Sus scrofa 60S ribosomal protein L26-like 1 isoform X1 (RPL26L1) [F2Z5N5]

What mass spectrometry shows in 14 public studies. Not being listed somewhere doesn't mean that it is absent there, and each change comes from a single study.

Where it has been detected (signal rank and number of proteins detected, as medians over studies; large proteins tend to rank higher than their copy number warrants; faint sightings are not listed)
  pancreatic ductal organoids; rank 120 of 8300 (1 study)
  pancreas; rank 190 of 6500 (2 studies, 33 to 350)
  cecum; rank 210 of 3500 (1 study)
  distal colon; rank 280 of 3200 (1 study)
  ileum; rank 340 of 3300 (1 study)
  duodenum; rank 410 of 3500 (1 study)
  jejunum; rank 420 of 3500 (1 study)
  bladder urothelium; rank 160 of 490 (1 study)
  proximal colon; rank 450 of 3500 (1 study)
  small intestine submucosa; rank 480 of 1300 (1 study)
  heart; rank 720 of 2400 (1 study)
  airway leukocytes; rank 950 of 2400 (1 study)
  kidney; rank 1100 of 3300 (1 study)
  pituitary gland; rank 1800 of 6400 (1 study)
  stomach pylorus; rank 1300 of 3000 (1 study)
  granulosa cells; rank 1800 of 4300 (1 study)
  lung; rank 2200 of 6100 (1 study)
  left ventricle; rank 2000 of 5000 (1 study)
  stomach fundus; rank 1400 of 2400 (1 study)
  right atrium; rank 2200 of 5200 (1 study)
  left atrium; rank 2500 of 5200 (1 study)
  right ventricle; rank 2400 of 5000 (1 study)

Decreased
  240 days vs 60 days of age [backfat of Ningxiang barrow pigs]: 1.3× (n=3)